== aipl-1, AIP1 (Actin Interacting Protein 1) Like, Caenorhabditis elegans ==

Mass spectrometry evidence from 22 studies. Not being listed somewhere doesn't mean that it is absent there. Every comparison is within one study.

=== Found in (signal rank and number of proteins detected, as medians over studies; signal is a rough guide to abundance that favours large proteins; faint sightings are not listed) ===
embryo — no. 360 of 1900 (1 study)
young adult — no. 1200 of 5200 (2 studies, 770 to 1600)
whole animal — no. 1200 of 4700 (4 studies, 700 to 1500)
whole organism — no. 1200 of 4500 (5 studies, 860 to 1500)
whole body — no. 1400 of 5100 (5 studies, 1200 to 2200)
adult worm — no. 1100 of 2100 (1 study)
larva — no. 1800 of 3300 (1 study)
gonad — no. 1600 of 2500 (1 study)
dauer larva — no. 2000 of 3100 (1 study)

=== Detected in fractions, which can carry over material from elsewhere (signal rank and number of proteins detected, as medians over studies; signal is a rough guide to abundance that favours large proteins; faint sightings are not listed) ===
whole-animal lysate, insoluble fraction — no. 600 of 2700 (1 study)
whole animal, insoluble fraction — no. 810 of 3900 (1 study)
whole-animal lysate, soluble fraction — no. 1000 of 4000 (1 study)

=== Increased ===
insoluble protein aggregates from Caenorhabditis elegans; day 6 vs day 0, wild type: 1.5x (n=3)
whole adult C. elegans worms; day 15 vs day 1 of adulthood, wild type: 1.7x (n=4)
1-day-old adult Caenorhabditis elegans sek-1 mutant worms; cisplatin (300 ug/ml, 6 h) vs untreated, in sek-1 mutants: 1.4x (n=4)

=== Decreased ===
insoluble fraction of lysate from non-synchronized hsp-17 deletion Caenorhabditis elegans heated at 37 °C; added Hsp16.2 vs no added chaperone: 2x (n=4)
whole adult C. elegans worms; daf-2(e1370) vs wild type, both at day 15 of adulthood: 1.7x (n=4)

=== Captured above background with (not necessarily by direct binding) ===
antiserum co-immunoprecipitations from lysate of mixed-stage Caenorhabditis elegans worms; Sip1 pull-down vs pre-immune serum control, at 37 °C: 4x (n=3)
antiserum co-immunoprecipitations from lysate of mixed-stage Caenorhabditis elegans worms; Hsp16.2 pull-down vs pre-immune serum control, at 37 °C: 4.3x (n=3)